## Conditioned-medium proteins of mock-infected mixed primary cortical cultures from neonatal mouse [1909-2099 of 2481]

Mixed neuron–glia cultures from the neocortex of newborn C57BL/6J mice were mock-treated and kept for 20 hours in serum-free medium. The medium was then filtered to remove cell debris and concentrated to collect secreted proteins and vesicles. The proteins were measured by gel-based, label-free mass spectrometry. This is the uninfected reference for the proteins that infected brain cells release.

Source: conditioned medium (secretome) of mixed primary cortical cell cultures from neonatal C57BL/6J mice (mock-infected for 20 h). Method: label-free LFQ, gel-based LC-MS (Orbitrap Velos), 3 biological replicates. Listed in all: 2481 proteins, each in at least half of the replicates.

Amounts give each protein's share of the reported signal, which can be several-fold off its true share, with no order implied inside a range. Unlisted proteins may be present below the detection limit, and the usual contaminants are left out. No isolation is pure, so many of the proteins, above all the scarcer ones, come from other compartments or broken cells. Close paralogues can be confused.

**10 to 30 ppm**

| symbol | protein id | name | usual location |
| --- | --- | --- | --- |
| Abr | Q5SSL4 | Active breakpoint cluster region-related protein | cell projection and dendritic spine |
| Alcam | Q61490 | CD166 antigen | cell membrane and cell projection |
| Anxa6 | P14824 | Annexin A6 | cytoplasm and melanosome |
| Ash2l | Q91X20 | Set1/Ash2 histone methyltransferase complex subunit ASH2 | nucleus |
| Atrx | Q61687 | Transcriptional regulator ATRX | nucleus and chromosome |
| Babam2 | Q8K3W0 | BRISC and BRCA1-A complex member 2 | cytoplasm and nucleus |
| Bdh2 | Q8JZV9 | Dehydrogenase/reductase SDR family member 6 | cytoplasm |
| Bpgm | P15327 | Bisphosphoglycerate mutase |  |
| Braf | P28028 | Serine/threonine-protein kinase B-raf | nucleus and cytoplasm |
| Cald1 | Q8VCQ8 | Caldesmon 1 |  |
| Camk2d | Q6PHZ2 | Calcium/calmodulin-dependent protein kinase type II subunit delta | cell membrane and sarcolemma |
| Cat | P24270 | Catalase | peroxisome |
| Ccs | Q9WU84 | Copper chaperone for superoxide dismutase | cytoplasm |
| Cd200 | O54901 | OX-2 membrane glycoprotein | cell membrane |
| Cd2bp2 | Q9CWK3 | CD2 antigen cytoplasmic tail-binding protein 2 | cytoplasm and nucleus |
| Chm | Q9QXG2 | Rab proteins geranylgeranyltransferase component A 1 | cytoplasm and cytosol |
| Ciao1 | Q99KN2 | Probable cytosolic iron-sulfur protein assembly protein CIAO1 | cytoplasm |
| Cnpy4 | Q8BQ47 | Protein canopy homolog 4 | secreted |
| Commd10 | Q8JZY2 | COMM domain-containing protein 10 | cytoplasm and nucleus |
| Crtac1 | Q8R555 | Cartilage acidic protein 1 | secreted and extracellular space |
| Cryl1 | Q99KP3 | Lambda-crystallin homolog | cytoplasm |
| Csnk2a2 | O54833 | Casein kinase II subunit alpha' | nucleus and cytoplasm |
| Dctn6 | Q9WUB4 | Dynactin subunit 6 | cytoplasm and cytoskeleton |
| Ddr1 | Q03146 | Epithelial discoidin domain-containing receptor 1 | cell membrane |
| Ddx3x/D1Pas1 | Q62167 | ATP-dependent RNA helicase DDX3X | cell membrane and nucleus |
| Dip2c | B7ZMZ7 | Dip2c protein |  |
| Dis3 | Q9CSH3 | Exosome complex exonuclease RRP44 | cytoplasm and nucleus |
| Eif1b | Q9CXU9 | Eukaryotic translation initiation factor 1b |  |
| Eif4a3 | Q91VC3 | Eukaryotic initiation factor 4A-III | nucleus and cytoplasm |
| Eif4e | P63073 | Eukaryotic translation initiation factor 4E | cytoplasm and p-body |
| Elp4 | Q9ER73 | Elongator complex protein 4 | cytoplasm and nucleus |
| Elp6 | Q8BK75 | Elongator complex protein 6 | cytoplasm and nucleus |
| Eml1 | Q05BC3 | Echinoderm microtubule-associated protein-like 1 | cytoplasm and perinuclear region |
| Eml2 | Q7TNG5 | Echinoderm microtubule-associated protein-like 2 | cytoplasm and cytoskeleton |
| Ephb2 | P54763 | Ephrin type-B receptor 2 | cell membrane and cell projection |
| Frem2 | Q6NVD0 | FRAS1-related extracellular matrix protein 2 | cell membrane |
| Fuca1 | Q99LJ1 | Tissue alpha-L-fucosidase | lysosome |
| Galnt2 | Q6PB93 | Polypeptide N-acetylgalactosaminyltransferase 2 | Golgi and secreted |
| Gatm | Q9D964 | Glycine amidinotransferase, mitochondrial | mitochondrion |
| Gpam | Q61586 | Glycerol-3-phosphate acyltransferase 1, mitochondrial | mitochondrion |
| Gys1 | Q9Z1E4 | Glycogen [starch] synthase, muscle |  |
| Hdgfl2 | Q3UMU9 | Hepatoma-derived growth factor-related protein 2 | cytoplasm and nucleus |
| Ilkap | Q8R0F6 | Integrin-linked kinase-associated serine/threonine phosphatase 2C | cytoplasm |
| Kdm1a | Q6ZQ88 | Lysine-specific histone demethylase 1A | nucleus and chromosome |
| Lima1 | Q9ERG0 | LIM domain and actin-binding protein 1 | cytoplasm and cell junction |
| Lrfn4 | Q80XU8 | Leucine-rich repeat and fibronectin type-III domain-containing protein 4 | membrane |
| Mbnl1 | Q9JKP5 | Muscleblind-like protein 1 | nucleus and cytoplasm |
| Mcrip1 | Q3UGS4 | Mapk-regulated corepressor-interacting protein 1 | nucleus and cytoplasm |
| Mef2c | Q8CFN5 | Myocyte-specific enhancer factor 2C | nucleus and cytoplasm |
| Metap1 | Q8BP48 | Methionine aminopeptidase 1 | cytoplasm |
| Mrrf | Q9D6S7 | Ribosome-recycling factor, mitochondrial | mitochondrion |
| Mtres1 | Q9CQF4 | Mitochondrial transcription rescue factor 1 | mitochondrion |
| Naa20 | P61600 | N-alpha-acetyltransferase 20 | cytoplasm and nucleus |
| Nolc1 | E9Q5C9 | Nucleolar and coiled-body phosphoprotein 1 | nucleus and nucleolus |
| Nt5dc3 | Q3UHB1 | 5'-nucleotidase domain-containing protein 3 |  |
| Nxn | P97346 | Nucleoredoxin | cytoplasm and cytosol |
| Pcdh7 | A2RS43 | Protocadherin 7 |  |
| Phax | Q9JJT9 | Phosphorylated adapter RNA export protein | nucleus and nucleoplasm |
| Plin3 | Q9DBG5 | Perilipin-3 | lipid droplet and endosome membrane |
| Plxnb3 | Q9QY40 | Plexin-B3 | cell membrane |
| Poglut1 | Q8BYB9 | Protein O-glucosyltransferase 1 | endoplasmic reticulum |
| Polr2i | P60898 | DNA-directed RNA polymerase II subunit RPB9 | nucleus and nucleolus |
| Ppm1e | Q80TL0 | Protein phosphatase 1E | nucleus and cytoplasm |
| Pqbp1 | Q91VJ5 | Polyglutamine-binding protein 1 | nucleus and cytoplasmic granule |
| Psd3 | Q2PFD7 | PH and SEC7 domain-containing protein 3 | cell membrane and cell projection |
| Psmg3 | Q9CZH3 | Proteasome assembly chaperone 3 |  |
| Rab18 | P35293 | Ras-related protein Rab-18 | endoplasmic reticulum and Golgi |
| Rab4a | P56371 | Ras-related protein Rab-4A | membrane and cytoplasm |
| Rab5b | P61021 | Ras-related protein Rab-5B | cell membrane and early endosome membrane |
| Rab6b | P61294 | Ras-related protein Rab-6B | Golgi and endoplasmic reticulum |
| Rbm14 | Q8C2Q3 | RNA-binding protein 14 | nucleus and nucleolus |
| Rer1 | Q9CQU3 | Protein RER1 | Golgi |
| Rnf2 | Q9CQJ4 | E3 ubiquitin-protein ligase RING2 | nucleus and cytoplasm |
| Rpl36 | P47964 | Large ribosomal subunit protein eL36 | cytoplasm and cytosol |
| Rpn1 | Q91YQ5 | Dolichyl-diphosphooligosaccharide--protein glycosyltransferase subunit 1 | endoplasmic reticulum |
| S100b | P50114 | Protein S100-B | cytoplasm and nucleus |
| Scrn3 | Q3TMH2 | Secernin-3 |  |
| Sgce | O70258 | Epsilon-sarcoglycan | cell membrane and sarcolemma |
| Slc25a5 | P51881 | ADP/ATP translocase 2 | mitochondrion and membrane |
| Slitrk1 | Q810C1 | SLIT and NTRK-like protein 1 | membrane and secreted |
| Smc4 | Q8CG47 | Structural maintenance of chromosomes protein 4 | nucleus and cytoplasm |
| Snap25 | P60879 | Synaptosomal-associated protein 25 | cytoplasm and perinuclear region |
| Sorl1 | O88307 | Sortilin-related receptor | Golgi and endosome membrane |
| Spock3 | Q8BKV0 | Testican-3 | secreted and extracellular space |
| Stard5 | Q9EPQ7 | StAR-related lipid transfer protein 5 |  |
| Tbcd | Q8BYA0 | Tubulin-specific chaperone D | cell junction and tight junction |
| Tcf20 | Q9EPQ8 | Transcription factor 20 | nucleus |
| Tial1 | P70318 | Nucleolysin TIAR | nucleus and cytoplasm |
| Tigar | Q8BZA9 | Fructose-2,6-bisphosphatase TIGAR | cytoplasm and nucleus |
| Timm10 | P62073 | Mitochondrial import inner membrane translocase subunit Tim10 | mitochondrion |
| Timm50 | Q9D880 | Mitochondrial import inner membrane translocase subunit TIM50 | mitochondrion |
| Tom1l2 | Q5SRX1 | TOM1-like protein 2 |  |
| Tomm34 | Q9CYG7 | Mitochondrial import receptor subunit TOM34 | cytoplasm and mitochondrion |
| Ttyh3 | Q6P5F7 | Protein tweety homolog 3 | cell membrane |
| Uba6 | Q8C7R4 | Ubiquitin-like modifier-activating enzyme 6 |  |
| Vsnl1 | P62761 | Visinin-like protein 1 |  |
| Wdr48 | Q8BH57 | WD repeat-containing protein 48 | nucleus and cytoplasm |
| Yes1 | Q04736 | Tyrosine-protein kinase Yes | cell membrane and cytoplasm |
| Zranb2 | Q9R020 | Zinc finger Ran-binding domain-containing protein 2 | nucleus |

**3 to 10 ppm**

| gene | protein id | name | usual location |
| --- | --- | --- | --- |
| Aamp | Q3TJ22 | Angio-associated migratory cell protein |  |
| Abi2 | P62484 | Abl interactor 2 | cell projection and lamellipodium |
| Adgrl1 | Q80TR1 | Adhesion G protein-coupled receptor L1 | cell membrane and cell projection |
| Adnp | Q9Z103 | Activity-dependent neuroprotector homeobox protein | nucleus and chromosome |
| Adpgk | Q8VDL4 | ADP-dependent glucokinase | secreted |
| Amigo1 | Q80ZD8 | Amphoterin-induced protein 1 | cell membrane and perikaryon |
| Ap3b2 | Q9JME5 | AP-3 complex subunit beta-2 | cytoplasmic vesicle and clathrin-coated vesicle membrane |
| Atp5pb | Q9CQQ7 | ATP synthase peripheral stalk subunit b, mitochondrial | mitochondrion |
| Bcap31 | Q61335 | B-cell receptor-associated protein 31 | endoplasmic reticulum |
| Bloc1s2 | Q9CWG9 | Biogenesis of lysosome-related organelles complex 1 subunit 2 | cytoplasm and cytoskeleton |
| Bpnt2 | Q80V26 | Golgi-resident adenosine 3',5'-bisphosphate 3'-phosphatase | Golgi |
| Brinp2 | Q6DFY8 | BMP/retinoic acid-inducible neural-specific protein 2 | secreted |
| Brsk1 | Q5RJI5 | Serine/threonine-protein kinase BRSK1 | cytoplasm and nucleus |
| C1qa | P98086 | Complement C1q subcomponent subunit A | secreted and cell surface |
| Camk2g | Q923T9 | Calcium/calmodulin-dependent protein kinase type II subunit gamma | sarcoplasmic reticulum membrane |
| Cbfb | Q08024 | Core-binding factor subunit beta | nucleus |
| Cdk4 | P30285 | Cyclin-dependent kinase 4 | cytoplasm and nucleus |
| Coro1a | O89053 | Coronin-1A | cytoplasm and cytoskeleton |
| Csrp2 | P97314 | Cysteine and glycine-rich protein 2 | nucleus |
| Dck | P43346 | Deoxycytidine kinase | nucleus |
| Dcxr | Q91X52 | L-xylulose reductase | membrane and apical cell membrane |
| Dnm3 | Q8BZ98 | Dynamin-3 | cytoplasm and cytoskeleton |
| Dpy30 | Q99LT0 | Protein dpy-30 homolog | nucleus and Golgi |
| Dync1li1 | Q8R1Q8 | Cytoplasmic dynein 1 light intermediate chain 1 | cytoplasm and chromosome |
| Eef1akmt1 | Q9CY45 | EEF1A lysine methyltransferase 1 | cytoplasm |
| Exosc4 | Q921I9 | Exosome complex component RRP41 | cytoplasm and nucleus |
| Fam91a1 | Q3UVG3 | Protein FAM91A1 | Golgi and cytoplasmic vesicle |
| Fkbp9 | Q9Z247 | Peptidyl-prolyl cis-trans isomerase FKBP9 | endoplasmic reticulum |
| Ggact | Q923B0 | Gamma-glutamylaminecyclotransferase |  |
| Gja1 | P23242 | Gap junction alpha-1 protein | cell membrane and cell junction |
| Glipr2 | Q9CYL5 | Golgi-associated plant pathogenesis-related protein 1 | Golgi |
| H2-K1 | P01901 | H-2 class I histocompatibility antigen, K-B alpha chain | membrane |
| Hacd3 | Q8K2C9 | Very-long-chain (3R)-3-hydroxyacyl-CoA dehydratase 3 | endoplasmic reticulum |
| Hmgn3 | Q9DCB1 | High mobility group nucleosome-binding domain-containing protein 3 | nucleus |
| Hmox2 | O70252 | Heme oxygenase 2 | microsome membrane and endoplasmic reticulum |
| Immt | Q8CAQ8 | MICOS complex subunit Mic60 | mitochondrion |
| Kctd5 | Q8VC57 | BTB/POZ domain-containing protein KCTD5 | cytoplasm and cytosol |
| Khdrbs3 | Q9R226 | KH domain-containing, RNA-binding, signal transduction-associated protein 3 | nucleus |
| Lrpprc | Q6PB66 | Leucine-rich PPR motif-containing protein, mitochondrial | mitochondrion and nucleus |
| Mag | P20917 | Myelin-associated glycoprotein | cell membrane and membrane raft |
| Mbd3 | Q9Z2D8 | Methyl-CpG-binding domain protein 3 | nucleus and chromosome |
| Mcam | Q8R2Y2 | Cell surface glycoprotein MUC18 | membrane |
| Mdga1 | Q0PMG2 | MAM domain-containing glycosylphosphatidylinositol anchor protein 1 | cell membrane |
| Mprip | P97434 | Myosin phosphatase Rho-interacting protein | cytoplasm and cytoskeleton |
| Naxd | Q9CZ42 | ATP-dependent (S)-NAD(P)H-hydrate dehydratase | mitochondrion |
| Ndufa2 | Q9CQ75 | NADH dehydrogenase [ubiquinone] 1 alpha subcomplex subunit 2 | mitochondrion |
| Ndufab1 | Q9CR21 | Acyl carrier protein, mitochondrial | mitochondrion |
| Ndufb4 | Q9CQC7 | NADH dehydrogenase [ubiquinone] 1 beta subcomplex subunit 4 | mitochondrion |
| Ndufs5 | Q99LY9 | NADH dehydrogenase [ubiquinone] iron-sulfur protein 5 | mitochondrion |
| Nfyc | P70353 | Nuclear transcription factor Y subunit gamma | nucleus |
| Nkx3-2 | P97503 | Homeobox protein Nkx-3.2 | nucleus |
| Nudcd2 | Q9CQ48 | NudC domain-containing protein 2 | chromosome and centromere |
| Nup210 | Q9QY81 | Nuclear pore membrane glycoprotein 210 | nucleus and nuclear pore complex |
| Pacsin1 | Q61644 | Protein kinase C and casein kinase substrate in neurons protein 1 | cytoplasm and cell projection |
| Pbx1 | P41778 | Pre-B-cell leukemia transcription factor 1 | nucleus |
| Pcdh9 | F8VPK8 | Protocadherin 9 |  |
| Pde2a | Q922S4 | cGMP-dependent 3',5'-cyclic phosphodiesterase | cytoplasm and mitochondrion |
| Pggt1b | Q8BUY9 | Geranylgeranyl transferase type-1 subunit beta |  |
| Pgpep1 | Q9ESW8 | Pyroglutamyl-peptidase 1 | cytoplasm |
| Pitrm1 | Q8K411 | Presequence protease, mitochondrial | mitochondrion |
| Plpp3 | Q99JY8 | Phospholipid phosphatase 3 | cell membrane and basolateral cell membrane |
| Pls1 | Q3V0K9 | Plastin-1 | cytoplasm and cell projection |
| Pofut1 | Q91ZW2 | GDP-fucose protein O-fucosyltransferase 1 | endoplasmic reticulum |
| Poldip3 | Q8BG81 | Polymerase delta-interacting protein 3 | nucleus and cytoplasm |
| Prrc1 | Q3UPH1 | Protein PRRC1 | Golgi and cytoplasm |
| Prrc2a | Q7TSC1 | Protein PRRC2A | cytoplasm and nucleus |
| Psmd10 | Q9Z2X2 | 26S proteasome non-ATPase regulatory subunit 10 | cytoplasm and nucleus |
| Psme3ip1 | Q91WE2 | PSME3-interacting protein | nucleus |
| Ptgfrn | Q9WV91 | Prostaglandin F2 receptor negative regulator | endoplasmic reticulum and Golgi |
| Ptprt | Q99M80 | Receptor-type tyrosine-protein phosphatase T | membrane |
| Q9CYS6 | Q9CYS6 | Uncharacterized protein C2orf72 homolog |  |
| Rbmx | Q9WV02 | RNA-binding motif protein, X chromosome | nucleus |
| Rnaseh2c | Q9CQ18 | Ribonuclease H2 subunit C | nucleus |
| Rpl35 | Q6ZWV7 | Large ribosomal subunit protein uL29 | cytoplasm |
| Rpl36a | P83882 | Large ribosomal subunit protein eL42 | cytoplasm |
| Setd7 | Q8VHL1 | Histone-lysine N-methyltransferase SETD7 | nucleus and chromosome |
| Sidt2 | Q8CIF6 | SID1 transmembrane family member 2 | lysosome and cell membrane |
| Slc1a2 | P43006 | Excitatory amino acid transporter 2 | cell membrane |
| Smap2 | Q7TN29 | Stromal membrane-associated protein 2 | cytoplasm |
| Snrpc | Q62241 | U1 small nuclear ribonucleoprotein C | nucleus |
| Snta1 | Q61234 | Alpha-1-syntrophin | cell membrane and sarcolemma |
| Sorbs1 | Q62417 | Sorbin and SH3 domain-containing protein 1 | cell junction and adherens junction |
| Srrm1 | Q52KI8 | Serine/arginine repetitive matrix protein 1 | nucleus |
| Srsf6 | Q3TWW8 | Serine/arginine-rich splicing factor 6 | nucleus |
| Strn | O55106 | Striatin | cytoplasm and membrane |
| Swap70 | Q6A028 | Switch-associated protein 70 | cytoplasm and cell membrane |
| Tardbp | Q921F2 | TAR DNA-binding protein 43 | nucleus and cytoplasm |
| Timm8b | P62077 | Mitochondrial import inner membrane translocase subunit Tim8 B | mitochondrion |
| Tmem132e | Q6IEE6 | Transmembrane protein 132E | membrane |
| Tubgcp2 | Q921G8 | Gamma-tubulin complex component 2 | cytoplasm and cytoskeleton |
| Txnl4a | P83877 | Thioredoxin-like protein 4A | nucleus |
| Vasp | P70460 | Vasodilator-stimulated phosphoprotein | cytoplasm and cytoskeleton |